Lipid species detected in untreated wild-type mouse macrophages

Macrophages were taken from wild-type mice and left untreated. They served as the baseline for a study of how fatty acids such as palmitate and oleate, and medium conditioned by adipocytes, change macrophage lipids. Lipids were measured by reversed-phase LC-MS in positive ion mode, which detects neutral lipids and choline- and ethanolamine-containing lipids well.

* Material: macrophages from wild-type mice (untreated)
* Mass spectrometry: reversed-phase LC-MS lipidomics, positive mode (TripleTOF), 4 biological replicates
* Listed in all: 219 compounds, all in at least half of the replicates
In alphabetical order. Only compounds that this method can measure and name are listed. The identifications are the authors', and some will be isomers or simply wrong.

* CE 18:1
* CE 20:5
* CE 22:5
* DG 30:0
* DG 30:1
* DG 31:0
* DG 31:1
* DG 32:0
* DG 32:1
* DG 32:2
* DG 33:0
* DG 33:1
* DG 33:2
* DG 34:0
* DG 34:2
* DG 34:3
* DG 35:0
* DG 35:1
* DG 35:2
* DG 36:0
* DG 36:1
* DG 36:2
* DG 36:3
* DG 36:4
* DG 36:5
* DG 36:6
* DG 37:1
* DG 37:5
* DG 38:0
* DG 38:2
* DG 38:3
* DG 38:4
* DG 38:5
* DG 38:6
* DG 38:7
* DG 40:0
* DG 40:1
* DG 40:4
* DG 40:5
* DG 40:6
* DG 40:7
* DG 40:8
* DG 42:0
* DG 42:4
* LPC 14:0
* LPC 15:0
* LPC 16:0
* LPC 16:1
* LPC 18:0
* LPC 18:1
* LPC 18:2
* LPC 18:3
* LPC 19:0
* LPC 20:0
* LPC 20:1
* LPC 20:5
* LPC 22:6
* LPC 24:0
* LPC 24:1
* LPC 26:1
* LPC P-18:0
* LPE 16:0
* LPE 17:0
* LPE 18:0
* LPE 18:1
* LPE 18:2
* LPE 20:3
* LPE 20:4
* LPE 22:4
* LPE 22:5
* PC 32:0
* PC 32:2
* PC 36:2
* PC 38:7
* PE 30:1
* PE 31:0
* PE 31:1
* PE 31:2
* PE 32:1
* PE 32:2
* PE 33:0
* PE 33:1
* PE 34:1
* PE 34:2
* PE 34:4
* PE 35:2
* PE 35:3
* PE 35:4
* PE 36:1
* PE 36:2
* PE 36:4
* PE 37:3
* PE 37:5
* PE 38:1
* PE 38:3
* PE 38:4
* PE 38:5
* PE 38:6
* PE 38:7
* PE 40:1
* PE 40:2
* PE 40:4
* PE 40:7
* PE 42:3
* PE 42:6
* PE P-30:0
* PE P-31:0
* PE P-34:0
* PE P-34:1
* PE P-36:1
* PE P-36:2
* PE P-36:3
* PE P-36:4
* PE P-38:3
* PE P-38:4
* PE P-38:6
* PE P-40:5
* SM 30:1
* SM 31:1
* SM 32:0
* SM 32:1
* SM 32:2
* SM 33:1
* SM 33:2
* SM 34:1
* SM 34:2
* SM 35:2
* SM 36:0
* SM 36:1
* SM 37:1
* SM 37:2
* SM 38:0
* SM 38:1
* SM 38:2
* SM 38:4
* SM 39:1
* SM 39:2
* SM 40:0
* SM 40:1
* SM 40:4
* SM 41:0
* SM 41:1
* SM 41:2
* SM 42:1
* SM 42:2
* SM 42:4
* SM 43:1
* SM 43:2
* SM 44:1
* SM 44:2
* TG 42:0
* TG 42:1
* TG 44:1
* TG 44:2
* TG 46:0
* TG 46:1
* TG 46:2
* TG 46:3
* TG 48:0
* TG 48:1
* TG 48:2
* TG 48:3
* TG 49:0
* TG 49:1
* TG 49:2
* TG 49:3
* TG 50:0
* TG 50:1
* TG 50:2
* TG 50:3
* TG 50:4
* TG 50:5
* TG 51:1
* TG 51:2
* TG 51:3
* TG 51:4
* TG 52:0
* TG 52:1
* TG 52:2
* TG 52:3
* TG 52:4
* TG 52:5
* TG 52:6
* TG 53:0
* TG 53:2
* TG 53:3
* TG 53:4
* TG 53:5
* TG 54:1
* TG 54:2
* TG 54:3
* TG 54:4
* TG 54:5
* TG 54:6
* TG 54:7
* TG 54:8
* TG 55:4
* TG 55:6
* TG 56:3
* TG 56:4
* TG 56:5
* TG 56:6
* TG 56:7
* TG 56:8
* TG 56:9
* TG 58:1
* TG 58:10
* TG 58:2
* TG 58:3
* TG 58:4
* TG 58:5
* TG 58:6
* TG 58:7
* TG 58:8
* TG 58:9
* TG 60:11
* TG 60:12
* TG 60:4
* TG 60:9

Triacylglycerols, diacylglycerols, sphingomyelins and ethanolamine phospholipids, including several plasmalogens, make up most of the listed species. Coverage of diacyl phosphatidylcholines is sparse: common macrophage species such as PC 34:1 and PC 36:1 are not among the listed species, so this list should not be read as a complete phosphatidylcholine profile.